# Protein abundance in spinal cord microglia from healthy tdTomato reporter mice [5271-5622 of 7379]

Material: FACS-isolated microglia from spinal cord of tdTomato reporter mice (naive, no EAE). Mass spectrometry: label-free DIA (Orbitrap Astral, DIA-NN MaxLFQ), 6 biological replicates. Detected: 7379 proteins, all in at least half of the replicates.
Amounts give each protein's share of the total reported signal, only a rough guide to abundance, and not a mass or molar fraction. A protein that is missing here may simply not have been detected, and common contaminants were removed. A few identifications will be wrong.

| rank | gene | protein | share (ppm) |
| --- | --- | --- | --- |
| 5271 | Nkiras2 | NF-kappa-B inhibitor-interacting Ras-like protein 2 | 3 |
| 5272 | Slc11a1 | Natural resistance-associated macrophage protein 1 | 3 |
| 5273 | Llph | Protein LLP homolog | 3 |
| 5274 | Trim2 | Tripartite motif-containing protein 2 | 3 |
| 5275 | Nthl1 | Endonuclease III-like protein 1 | 3 |
| 5276 | Ttc7a | Tetratricopeptide repeat protein 7A | 3 |
| 5277 | Dcaf5 | DDB1- and CUL4-associated factor 5 | 3 |
| 5278 | Pfdn5 | Prefoldin subunit 5 | 3 |
| 5279 | Pfdn1 | Prefoldin subunit 1 | 3 |
| 5280 | Stau1 | Double-stranded RNA-binding protein Staufen homolog 1 | 3 |
| 5281 | Plpp6 | Polyisoprenoid diphosphate/phosphate phosphohydrolase PLPP6 | 3 |
| 5282 | Tsc1 | Hamartin | 3 |
| 5283 | Ccdc124 | Coiled-coil domain-containing protein 124 | 3 |
| 5284 | Znf706 | Zinc finger protein 706 | 3 |
| 5285 | Rusf1 | RUS family member 1 | 3 |
| 5286 | Pphln1 | Periphilin-1 | 3 |
| 5287 | Slc4a1 | Band 3 anion transport protein | 3 |
| 5288 | Mfsd5 | Molybdate-anion transporter | 3 |
| 5289 | Slc6a6 | Sodium- and chloride-dependent taurine transporter | 3 |
| 5290 | Dram2 | DNA damage-regulated autophagy modulator protein 2 | 3 |
| 5291 | Tab1 | TGF-beta-activated kinase 1 and MAP3K7-binding protein 1 | 3 |
| 5292 | Orc5 | Origin recognition complex subunit 5 | 3 |
| 5293 | Zdhhc20 | Palmitoyltransferase ZDHHC20 | 3 |
| 5294 | Suox | Sulfite oxidase, mitochondrial | 3 |
| 5295 | Tusc3 | Dolichyl-diphosphooligosaccharide--protein glycosyltransferase subunit TUSC3 | 3 |
| 5296 | L2hgdh | L-2-hydroxyglutarate dehydrogenase, mitochondrial | 3 |
| 5297 | Elp4 | Elongator complex protein 4 | 3 |
| 5298 | Clk1 | Dual specificity protein kinase CLK1 | 3 |
| 5299 | Prorsd1 | Prolyl-tRNA synthetase associated domain-containing protein 1 | 3 |
| 5300 | Mki67 | Proliferation marker protein Ki-67 | 3 |
| 5301 | Arrdc1 | Arrestin domain-containing protein 1 | 3 |
| 5302 | Alpl | Alkaline phosphatase, tissue-nonspecific isozyme | 3 |
| 5303 | Dgka | Diacylglycerol kinase alpha | 3 |
| 5304 | Map3k4 | Mitogen-activated protein kinase kinase kinase 4 | 3 |
| 5305 | Ak6 | Adenylate kinase isoenzyme 6 | 3 |
| 5306 | Ovca2 | Esterase OVCA2 | 3 |
| 5307 | Nepro | Nucleolus and neural progenitor protein | 3 |
| 5308 | Ptpn12 | Tyrosine-protein phosphatase non-receptor type 12 | 3 |
| 5309 | Ndufaf1 | Complex I intermediate-associated protein 30, mitochondrial | 3 |
| 5310 | Cenpo | Centromere protein O | 3 |
| 5311 | Atg12 | Ubiquitin-like protein ATG12 | 3 |
| 5312 | Elk3 | ETS domain-containing protein Elk-3 | 3 |
| 5313 | Myorg | Myogenesis-regulating glycosidase | 2.9 |
| 5314 | Gnptab | N-acetylglucosamine-1-phosphotransferase subunits alpha/beta | 2.9 |
| 5315 | Ppie | Peptidyl-prolyl cis-trans isomerase E | 2.9 |
| 5316 | Trafd1 | TRAF-type zinc finger domain-containing protein 1 | 2.9 |
| 5317 | Nars2 | Asparaginyl-tRNA synthetase | 2.9 |
| 5318 | Poglut2 | Protein O-glucosyltransferase 2 | 2.9 |
| 5319 | Znf131 | Zinc finger protein 131 | 2.9 |
| 5320 | Strbp | Spermatid perinuclear RNA-binding protein | 2.9 |
| 5321 | Flcn | Folliculin | 2.9 |
| 5322 | Lsm11 | U7 snRNA-associated Sm-like protein LSm11 | 2.9 |
| 5323 | Naa40 | N-alpha-acetyltransferase 40 | 2.9 |
| 5324 | P2ry6 | P2Y purinoceptor 6 | 2.9 |
| 5325 | Taco1 | Translational activator of cytochrome c oxidase 1 | 2.9 |
| 5326 | Pola2 | DNA polymerase alpha subunit B | 2.9 |
| 5327 | Ctnnb1 | Catenin beta-1 | 2.9 |
| 5328 | B4galt4 | Beta-1,4-galactosyltransferase 4 | 2.9 |
| 5329 | Rnaseh2a | Ribonuclease H2 subunit A | 2.9 |
| 5330 | Mysm1 | Deubiquitinase MYSM1 | 2.9 |
| 5331 | Lias | Lipoyl synthase, mitochondrial | 2.9 |
| 5332 | F5 | Coagulation factor V | 2.9 |
| 5333 | Cdkn1b | Cyclin-dependent kinase inhibitor 1B | 2.9 |
| 5334 | Phf1 | PHD finger protein 1 | 2.9 |
| 5335 | Prmt7 | Protein arginine N-methyltransferase 7 | 2.9 |
| 5336 | Ralgapb | Ral GTPase-activating protein subunit beta | 2.9 |
| 5337 | Snap91 | Clathrin coat assembly protein AP180 | 2.9 |
| 5338 | Mdp1 | Magnesium-dependent phosphatase 1 | 2.9 |
| 5339 | Me3 | NADP-dependent malic enzyme, mitochondrial | 2.8 |
| 5340 | Gpcpd1 | Glycerophosphocholine phosphodiesterase GPCPD1 | 2.8 |
| 5341 | Tlk1 | Serine/threonine-protein kinase tousled-like 1 | 2.8 |
| 5342 | Arhgef18 | Rho guanine nucleotide exchange factor 18 | 2.8 |
| 5343 | Srp19 | Signal recognition particle 19 kDa protein | 2.8 |
| 5344 | Btd | Biotinidase | 2.8 |
| 5345 | Rbm45 | RNA-binding protein 45 | 2.8 |
| 5346 | Ciao3 | Cytosolic iron-sulfur assembly component 3 | 2.8 |
| 5347 | Arid3a | AT-rich interactive domain-containing protein 3A | 2.8 |
| 5348 | Cerk | Ceramide kinase | 2.8 |
| 5349 | Dapk3 | Death-associated protein kinase 3 | 2.8 |
| 5350 | Ppfibp2 | Liprin-beta-2 | 2.8 |
| 5351 | Evi5 | Ecotropic viral integration site 5 protein | 2.8 |
| 5352 | Hykk | Hydroxylysine kinase | 2.8 |
| 5353 | Zdhhc17 | Palmitoyltransferase ZDHHC17 | 2.8 |
| 5354 | Rcor3 | REST corepressor 3 | 2.8 |
| 5355 | Elf2 | ETS-related transcription factor Elf-2 | 2.8 |
| 5356 | Traf3ip3 | TRAF3-interacting JNK-activating modulator | 2.8 |
| 5357 | Tubgcp6 | Gamma-tubulin complex component 6 | 2.8 |
| 5358 | Ifi203 | Interferon-activable protein 203 | 2.8 |
| 5359 | Ankh | Mineralization regulator ANKH | 2.8 |
| 5360 | Myo9a | Unconventional myosin-IXa | 2.8 |
| 5361 | Rabif | Guanine nucleotide exchange factor MSS4 | 2.8 |
| 5362 | Retreg2 | Reticulophagy regulator 2 | 2.8 |
| 5363 | Romo1 | Reactive oxygen species modulator 1 | 2.8 |
| 5364 | Pgghg | Protein-glucosylgalactosylhydroxylysine glucosidase | 2.8 |
| 5365 | Chil3 | Chitinase-like protein 3 | 2.8 |
| 5366 | Fer | Tyrosine-protein kinase Fer | 2.8 |
| 5367 | Sema4c | Semaphorin-4C | 2.8 |
| 5368 | Abcg1 | ATP-binding cassette sub-family G member 1 | 2.8 |
| 5369 | Mtmr10 | Myotubularin-related protein 10 | 2.8 |
| 5370 | Chchd6 | MICOS complex subunit Mic25 | 2.8 |
| 5371 | Endog | Endonuclease G, mitochondrial | 2.8 |
| 5372 | Slc38a3 | Sodium-coupled neutral amino acid transporter 3 | 2.8 |
| 5373 | Lyst | Lysosomal-trafficking regulator | 2.8 |
| 5374 | Rpap1 | RNA polymerase II-associated protein 1 | 2.8 |
| 5375 | Rnf111 | E3 ubiquitin-protein ligase Arkadia | 2.8 |
| 5376 | Mocs1 | Molybdenum cofactor biosynthesis protein 1 | 2.8 |
| 5377 | Txn2 | Thioredoxin, mitochondrial | 2.8 |
| 5378 | Tgoln1 | Trans-Golgi network integral membrane protein 1 | 2.8 |
| 5379 | Carhsp1 | Calcium-regulated heat stable protein 1 | 2.8 |
| 5380 | Aasdh | Beta-alanine-activating enzyme | 2.7 |
| 5381 | Tle5 | TLE family member 5 | 2.7 |
| 5382 | Dph7 | Diphthine methyltransferase | 2.7 |
| 5383 | Noc3l | Nucleolar complex protein 3 homolog | 2.7 |
| 5384 | Nf2 | Merlin | 2.7 |
| 5385 | Gbgt1 | Globoside alpha-1,3-N-acetylgalactosaminyltransferase 1 | 2.7 |
| 5386 | Aldh1a2 | Retinal dehydrogenase 2 | 2.7 |
| 5387 | Rrad | GTP-binding protein RAD | 2.7 |
| 5388 | Retsat | All-trans-retinol 13,14-reductase | 2.7 |
| 5389 | Cx3cl1 | Fractalkine | 2.7 |
| 5390 | Mrm1 | rRNA methyltransferase 1, mitochondrial | 2.7 |
| 5391 | Ramp1 | Receptor activity-modifying protein 1 | 2.7 |
| 5392 | Slc9a6 | Sodium/hydrogen exchanger 6 | 2.7 |
| 5393 | Atpaf1 | ATP synthase mitochondrial F1 complex assembly factor 1 | 2.7 |
| 5394 | Tut4 | Terminal uridylyltransferase 4 | 2.7 |
| 5395 | Hspa12b | Heat shock 70 kDa protein 12B | 2.7 |
| 5396 | Dao | D-amino-acid oxidase | 2.7 |
| 5397 | Ormdl3 | ORM1-like protein 3 | 2.7 |
| 5398 | Dolpp1 | Dolichyldiphosphatase 1 | 2.7 |
| 5399 | Ap4e1 | AP-4 complex subunit epsilon-1 | 2.7 |
| 5400 | B4gat1 | Beta-1,4-glucuronyltransferase 1 | 2.7 |
| 5401 | Poc5 | Centrosomal protein POC5 | 2.7 |
| 5402 | Stk17b | Serine/threonine-protein kinase 17B | 2.7 |
| 5403 | Mbd1 | Methyl-CpG-binding domain protein 1 | 2.7 |
| 5404 | Ythdc2 | 3'-5' RNA helicase YTHDC2 | 2.7 |
| 5405 | Lhpp | Phospholysine phosphohistidine inorganic pyrophosphate phosphatase | 2.7 |
| 5406 | Cdc123 | Translation initiation factor eIF2 assembly protein | 2.7 |
| 5407 | Mapkapk3 | MAP kinase-activated protein kinase 3 | 2.7 |
| 5408 | Coq7 | NADPH-dependent 3-demethoxyubiquinone 3-hydroxylase, mitochondrial | 2.7 |
| 5409 | Zrsr2 | U2 small nuclear ribonucleoprotein auxiliary factor 35 kDa subunit-related protein 2 | 2.7 |
| 5410 | Senp1 | Sentrin-specific protease 1 | 2.7 |
| 5411 | Uqcc5 | Ubiquinol-cytochrome c reductase complex assembly factor 5 | 2.7 |
| 5412 | Smg6 | Telomerase-binding protein EST1A | 2.7 |
| 5413 | B3glct | Beta-1,3-glucosyltransferase | 2.7 |
| 5414 | Trim35 | E3 ubiquitin-protein ligase TRIM35 | 2.7 |
| 5415 | Cdc27 | Cell division cycle protein 27 homolog | 2.7 |
| 5416 | Scoc | Short coiled-coil protein | 2.7 |
| 5417 | Jmy | Junction-mediating and -regulatory protein | 2.7 |
| 5418 | Dhrs11 | Dehydrogenase/reductase SDR family member 11 | 2.7 |
| 5419 | Mindy1 | Ubiquitin carboxyl-terminal hydrolase MINDY-1 | 2.7 |
| 5420 | Cxxc1 | CXXC-type zinc finger protein 1 | 2.7 |
| 5421 | Mgat5 | Alpha-1,6-mannosylglycoprotein 6-beta-N-acetylglucosaminyltransferase A | 2.7 |
| 5422 | Irf4 | Interferon regulatory factor 4 | 2.7 |
| 5423 | Lamc1 | Laminin subunit gamma-1 | 2.7 |
| 5424 | Suv39h1 | Histone-lysine N-methyltransferase SUV39H1 | 2.7 |
| 5425 | Usp40 | Ubiquitin carboxyl-terminal hydrolase 40 | 2.7 |
| 5426 | Oma1 | Metalloendopeptidase OMA1, mitochondrial | 2.7 |
| 5427 | Serpina10 | Protein Z-dependent protease inhibitor | 2.7 |
| 5428 | Rnaseh1 | Ribonuclease H1 | 2.7 |
| 5429 | Slc35b1 | Solute carrier family 35 member B1 | 2.7 |
| 5430 | Tubb1 | Tubulin beta-1 chain | 2.7 |
| 5431 | Zbtb7a | Zinc finger and BTB domain-containing protein 7A | 2.7 |
| 5432 | Chmp7 | Charged multivesicular body protein 7 | 2.7 |
| 5433 | Acss2 | Acetyl-coenzyme A synthetase, cytoplasmic | 2.7 |
| 5434 | Atp11a | Phospholipid-transporting ATPase IH | 2.6 |
| 5435 | Mrpl58 | Large ribosomal subunit protein mL62 | 2.6 |
| 5436 | Tmem167a | Protein kish-A | 2.6 |
| 5437 | Amy2a5 | Pancreatic alpha-amylase 2a5 | 2.6 |
| 5438 | Adam9 | Disintegrin and metalloproteinase domain-containing protein 9 | 2.6 |
| 5439 | Cep68 | Centrosomal protein of 68 kDa | 2.6 |
| 5440 | Chd1l | Chromodomain-helicase-DNA-binding protein 1-like | 2.6 |
| 5441 | Mctp1 | Multiple C2 and transmembrane domain-containing protein 1 | 2.6 |
| 5442 | Rnf123 | E3 ubiquitin-protein ligase RNF123 | 2.6 |
| 5443 | Vat1l | Synaptic vesicle membrane protein VAT-1 homolog-like | 2.6 |
| 5444 | Cstf2 | Cleavage stimulation factor subunit 2 | 2.6 |
| 5445 | Abcd4 | Lysosomal cobalamin transporter ABCD4 | 2.6 |
| 5446 | Ndst1 | Bifunctional heparan sulfate N-deacetylase/N-sulfotransferase 1 | 2.6 |
| 5447 | Dpysl5 | Dihydropyrimidinase-related protein 5 | 2.6 |
| 5448 | Slc12a7 | Solute carrier family 12 member 7 | 2.6 |
| 5449 | Tbc1d4 | TBC1 domain family member 4 | 2.6 |
| 5450 | Slfn9 | Schlafen family member 9 | 2.6 |
| 5451 | Bpgm | Bisphosphoglycerate mutase | 2.6 |
| 5452 | Pot1 | Protection of telomeres protein 1 | 2.6 |
| 5453 | Custos | Protein CUSTOS | 2.6 |
| 5454 | Syt1 | Synaptotagmin-1 | 2.6 |
| 5455 | Brf1 | Transcription factor IIIB 90 kDa subunit | 2.6 |
| 5456 | Mrpl38 | Large ribosomal subunit protein mL38 | 2.6 |
| 5457 | Dpy19l3 | Protein C-mannosyl-transferase DPY19L3 | 2.6 |
| 5458 | Mapk8 | Mitogen-activated protein kinase 8 | 2.6 |
| 5459 | Prmt9 | Protein arginine N-methyltransferase 9 | 2.6 |
| 5460 | Msrb2 | Methionine-R-sulfoxide reductase B2, mitochondrial | 2.6 |
| 5461 | Pola1 | DNA polymerase alpha catalytic subunit | 2.6 |
| 5462 | Ciao2b | Cytosolic iron-sulfur assembly component 2B | 2.6 |
| 5463 | Nudt13 | NAD(P)H pyrophosphatase NUDT13, mitochondrial | 2.6 |
| 5464 | Mrps11 | Small ribosomal subunit protein uS11m | 2.6 |
| 5465 | mt-Nd2 | NADH-ubiquinone oxidoreductase chain 2 | 2.6 |
| 5466 | Nfkbib | NF-kappa-B inhibitor beta | 2.6 |
| 5467 | Ift140 | Intraflagellar transport protein 140 homolog | 2.6 |
| 5468 | Myh2 | Myosin-2 | 2.6 |
| 5469 | Nde1 | Nuclear distribution protein nudE homolog 1 | 2.6 |
| 5470 | Coil | Coilin | 2.6 |
| 5471 | Ccdc186 | Coiled-coil domain-containing protein 186 | 2.6 |
| 5472 | Edc3 | Enhancer of mRNA-decapping protein 3 | 2.6 |
| 5473 | Coq10b | Coenzyme Q-binding protein COQ10 homolog B, mitochondrial | 2.5 |
| 5474 | Macrod1 | ADP-ribose glycohydrolase MACROD1 | 2.5 |
| 5475 | Fez2 | Fasciculation and elongation protein zeta-2 | 2.5 |
| 5476 | Taf5l | TAF5-like RNA polymerase II p300/CBP-associated factor-associated factor 65 kDa subunit 5L | 2.5 |
| 5477 | Nit1 | Deaminated glutathione amidase | 2.5 |
| 5478 | Rictor | Rapamycin-insensitive companion of mTOR | 2.5 |
| 5479 | Nup58 | Nucleoporin p58/p45 | 2.5 |
| 5480 | Fam120b | Constitutive coactivator of peroxisome proliferator-activated receptor gamma | 2.5 |
| 5481 | Ap4b1 | AP-4 complex subunit beta-1 | 2.5 |
| 5482 | Pex13 | Peroxisomal membrane protein PEX13 | 2.5 |
| 5483 | Itpripl1 | Inositol 1,4,5-trisphosphate receptor-interacting protein-like 1 | 2.5 |
| 5484 | Entpd4 | Ectonucleoside triphosphate diphosphohydrolase 4 | 2.5 |
| 5485 | Rab7b | Ras-related protein Rab-7b | 2.5 |
| 5486 | Gmeb1 | Glucocorticoid modulatory element-binding protein 1 | 2.5 |
| 5487 | Dctpp1 | dCTP pyrophosphatase 1 | 2.5 |
| 5488 | Col2a1 | Collagen alpha-1(II) chain | 2.5 |
| 5489 | Ngdn | Neuroguidin | 2.5 |
| 5490 | Rcc1l | RCC1-like G exchanging factor-like protein | 2.5 |
| 5491 | Saysd1 | SAYSvFN domain-containing protein 1 | 2.5 |
| 5492 | Trip13 | Pachytene checkpoint protein 2 homolog | 2.5 |
| 5493 | Ramac | RNA guanine-N7 methyltransferase activating subunit | 2.5 |
| 5494 | Mbtd1 | MBT domain-containing protein 1 | 2.5 |
| 5495 | Alg10b | Dol-P-Glc:Glc(2)Man(9)GlcNAc(2)-PP-Dol alpha-1,2-glucosyltransferase | 2.5 |
| 5496 | Helz | Probable helicase with zinc finger domain | 2.5 |
| 5497 | Scimp | SLP adapter and CSK-interacting membrane protein | 2.5 |
| 5498 | Polr2l | DNA-directed RNA polymerases I, II, and III subunit RPABC5 | 2.5 |
| 5499 | Tmem223 | Transmembrane protein 223 | 2.5 |
| 5500 | Qpctl | Glutaminyl-peptide cyclotransferase-like protein | 2.5 |
| 5501 | Arl5a | ADP-ribosylation factor-like protein 5A | 2.5 |
| 5502 | Hsd17b7 | 3-keto-steroid reductase/17-beta-hydroxysteroid dehydrogenase 7 | 2.5 |
| 5503 | Nsd2 | Histone-lysine N-methyltransferase NSD2 | 2.5 |
| 5504 | Tyw5 | tRNA wybutosine-synthesizing protein 5 | 2.5 |
| 5505 | Slc49a4 | Solute carrier family 49 member 4 | 2.5 |
| 5506 | Ctso | Cathepsin O | 2.5 |
| 5507 | Mrpl14 | Large ribosomal subunit protein uL14m | 2.5 |
| 5508 | Pam16 | Mitochondrial import inner membrane translocase subunit TIM16 | 2.4 |
| 5509 | Kmt2e | Inactive histone-lysine N-methyltransferase 2E | 2.4 |
| 5510 | Taf7 | Transcription initiation factor TFIID subunit 7 | 2.4 |
| 5511 | Bckdhb | 2-oxoisovalerate dehydrogenase subunit beta, mitochondrial | 2.4 |
| 5512 | Stk25 | Serine/threonine-protein kinase 25 | 2.4 |
| 5513 | Gnl3l | Guanine nucleotide-binding protein-like 3-like protein | 2.4 |
| 5514 | Lama2 | Laminin subunit alpha-2 | 2.4 |
| 5515 | Lancl2 | LanC-like protein 2 | 2.4 |
| 5516 | Nr2c1 | Nuclear receptor subfamily 2 group C member 1 | 2.4 |
| 5517 | Aar2 | Protein AAR2 homolog | 2.4 |
| 5518 | Map3k1 | Mitogen-activated protein kinase kinase kinase 1 | 2.4 |
| 5519 | Dhps | Deoxyhypusine synthase | 2.4 |
| 5520 | Atp4a | Potassium-transporting ATPase alpha chain 1 | 2.4 |
| 5521 | Tlr6 | Toll-like receptor 6 | 2.4 |
| 5522 | Clcn6 | H(+)/Cl(-) exchange transporter 6 | 2.4 |
| 5523 | Bcl10 | B-cell lymphoma/leukemia 10 | 2.4 |
| 5524 | Sdr39u1 | Epimerase family protein SDR39U1 | 2.4 |
| 5525 | Rit1 | GTP-binding protein Rit1 | 2.4 |
| 5526 | Apba1 | Amyloid-beta A4 precursor protein-binding family A member 1 | 2.4 |
| 5527 | Efcab14 | EF-hand calcium-binding domain-containing protein 14 | 2.4 |
| 5528 | Tnip1 | TNFAIP3-interacting protein 1 | 2.4 |
| 5529 | Mark3 | MAP/microtubule affinity-regulating kinase 3 | 2.4 |
| 5530 | Rassf5 | Ras association domain-containing protein 5 | 2.4 |
| 5531 | Ambp | Protein AMBP | 2.4 |
| 5532 | Rbsn | Rabenosyn-5 | 2.4 |
| 5533 | Pef1 | Peflin | 2.4 |
| 5534 | Atp13a3 | Polyamine-transporting ATPase 13A3 | 2.4 |
| 5535 | Rab4a | Ras-related protein Rab-4A | 2.4 |
| 5536 | Srf | Serum response factor | 2.4 |
| 5537 | Lyrm4 | LYR motif-containing protein 4 | 2.4 |
| 5538 | Txndc15 | Thioredoxin domain-containing protein 15 | 2.4 |
| 5539 | Samsn1 | SAM domain-containing protein SAMSN-1 | 2.4 |
| 5540 | Marf1 | Meiosis regulator and mRNA stability factor 1 | 2.4 |
| 5541 | Nol12 | Nucleolar protein 12 | 2.4 |
| 5542 | Map4k1 | Mitogen-activated protein kinase kinase kinase kinase 1 | 2.4 |
| 5543 | Znf280c | Zinc finger protein 280C | 2.4 |
| 5544 | Hddc2 | 5'-deoxynucleotidase HDDC2 | 2.4 |
| 5545 | Q8R3Y5 | Uncharacterized protein C19orf47 homolog | 2.4 |
| 5546 | Mttp | Microsomal triglyceride transfer protein large subunit | 2.4 |
| 5547 | Prkd2 | Serine/threonine-protein kinase D2 | 2.4 |
| 5548 | Prim1 | DNA primase small subunit | 2.4 |
| 5549 | Odf2 | Outer dense fiber protein 2 | 2.4 |
| 5550 | Reps1 | RalBP1-associated Eps domain-containing protein 1 | 2.3 |
| 5551 | Oasl1 | 2'-5'-oligoadenylate synthase-like protein 1 | 2.3 |
| 5552 | Sos2 | Son of sevenless homolog 2 | 2.3 |
| 5553 | Dph1 | 2-(3-amino-3-carboxypropyl)histidine synthase subunit 1 | 2.3 |
| 5554 | Dnajc19 | Mitochondrial import inner membrane translocase subunit TIM14 | 2.3 |
| 5555 | Hdhd3 | Haloacid dehalogenase-like hydrolase domain-containing protein 3 | 2.3 |
| 5556 | Serf2 | Small EDRK-rich factor 2 | 2.3 |
| 5557 | B3galt6 | Beta-1,3-galactosyltransferase 6 | 2.3 |
| 5558 | Pus3 | tRNA pseudouridine(38/39) synthase | 2.3 |
| 5559 | Scrn1 | Secernin-1 | 2.3 |
| 5560 | Sh3glb2 | Endophilin-B2 | 2.3 |
| 5561 | Dnajc14 | DnaJ homolog subfamily C member 14 | 2.3 |
| 5562 | Ndrg1 | Protein NDRG1 | 2.3 |
| 5563 | Wwox | WW domain-containing oxidoreductase | 2.3 |
| 5564 | Arsk | Arylsulfatase K | 2.3 |
| 5565 | Q3U7U4 | Transmembrane protein C1orf162 homolog | 2.3 |
| 5566 | Rasa2 | Ras GTPase-activating protein 2 | 2.3 |
| 5567 | Rfx5 | DNA-binding protein Rfx5 | 2.3 |
| 5568 | Ly9 | T-lymphocyte surface antigen Ly-9 | 2.3 |
| 5569 | Rreb1 | Ras-responsive element-binding protein 1 | 2.3 |
| 5570 | Tnfaip3 | Tumor necrosis factor alpha-induced protein 3 | 2.3 |
| 5571 | Rdh13 | Retinol dehydrogenase 13 | 2.3 |
| 5572 | Crbn | Protein cereblon | 2.3 |
| 5573 | Sap30l | Histone deacetylase complex subunit SAP30L | 2.3 |
| 5574 | Chp1 | Calcineurin B homologous protein 1 | 2.3 |
| 5575 | Armc6 | Armadillo repeat-containing protein 6 | 2.3 |
| 5576 | Nenf | Neudesin | 2.3 |
| 5577 | Hmgb3 | High mobility group protein B3 | 2.3 |
| 5578 | Evi2a | Protein EVI2A | 2.3 |
| 5579 | Kcna1 | Potassium voltage-gated channel subfamily A member 1 | 2.3 |
| 5580 | Acot11 | Acyl-coenzyme A thioesterase 11 | 2.3 |
| 5581 | Lamp5 | Lysosome-associated membrane glycoprotein 5 | 2.3 |
| 5582 | Cpeb2 | Cytoplasmic polyadenylation element-binding protein 2 | 2.3 |
| 5583 | Mapk7 | Mitogen-activated protein kinase 7 | 2.3 |
| 5584 | Pfkfb1 | 6-phosphofructo-2-kinase/fructose-2,6-bisphosphatase 1 | 2.3 |
| 5585 | Isg20 | Interferon-stimulated gene 20 kDa protein | 2.3 |
| 5586 | Map1b | Microtubule-associated protein 1B | 2.2 |
| 5587 | Plekho1 | Pleckstrin homology domain-containing family O member 1 | 2.2 |
| 5588 | Banp | Protein BANP | 2.2 |
| 5589 | Hsd11b1 | 11-beta-hydroxysteroid dehydrogenase 1 | 2.2 |
| 5590 | Ubn1 | Ubinuclein-1 | 2.2 |
| 5591 | Apba3 | Amyloid-beta A4 precursor protein-binding family A member 3 | 2.2 |
| 5592 | Slfn8 | Schlafen family member 8 | 2.2 |
| 5593 | Kat2b | Histone acetyltransferase KAT2B | 2.2 |
| 5594 | Ttyh3 | Protein tweety homolog 3 | 2.2 |
| 5595 | Poc1b | POC1 centriolar protein homolog B | 2.2 |
| 5596 | Rhoq | Rho-related GTP-binding protein RhoQ | 2.2 |
| 5597 | Dhx32 | Putative pre-mRNA-splicing factor ATP-dependent RNA helicase DHX32 | 2.2 |
| 5598 | Klhl22 | Kelch-like protein 22 | 2.2 |
| 5599 | Jpt2 | Jupiter microtubule associated homolog 2 | 2.2 |
| 5600 | Ext2 | Exostosin-2 | 2.2 |
| 5601 | Gale | UDP-glucose 4-epimerase | 2.2 |
| 5602 | Phyhipl | Phytanoyl-CoA hydroxylase-interacting protein-like | 2.2 |
| 5603 | Hexim1 | Protein HEXIM1 | 2.2 |
| 5604 | Stx17 | Syntaxin-17 | 2.2 |
| 5605 | Med22 | Mediator of RNA polymerase II transcription subunit 22 | 2.2 |
| 5606 | Igf1 | Insulin-like growth factor 1 | 2.2 |
| 5607 | Natd1 | Protein NATD1 | 2.2 |
| 5608 | Rcan3 | Calcipressin-3 | 2.2 |
| 5609 | Nubp1 | Cytosolic Fe-S cluster assembly factor NUBP1 | 2.2 |
| 5610 | Entpd2 | Ectonucleoside triphosphate diphosphohydrolase 2 | 2.2 |
| 5611 | Prepl | Prolyl endopeptidase-like | 2.2 |
| 5612 | Ogfod1 | Prolyl 3-hydroxylase OGFOD1 | 2.2 |
| 5613 | Coa3 | Cytochrome c oxidase assembly factor 3 homolog, mitochondrial | 2.2 |
| 5614 | Gcc1 | GRIP and coiled-coil domain-containing protein 1 | 2.2 |
| 5615 | Acad11 | Acyl-CoA dehydrogenase family member 11 | 2.2 |
| 5616 | Pgpep1 | Pyroglutamyl-peptidase 1 | 2.2 |
| 5617 | Gtpbp3 | 5-taurinomethyluridine-[tRNA] synthase subunit GTPB3, mitochondrial | 2.2 |
| 5618 | Slc7a1 | High affinity cationic amino acid transporter 1 | 2.2 |
| 5619 | Irak3 | Interleukin-1 receptor-associated kinase 3 | 2.2 |
| 5620 | Mix23 | Protein MIX23 | 2.2 |
| 5621 | Fkrp | Ribitol 5-phosphate transferase FKRP | 2.2 |
| 5622 | Aktip | AKT-interacting protein | 2.2 |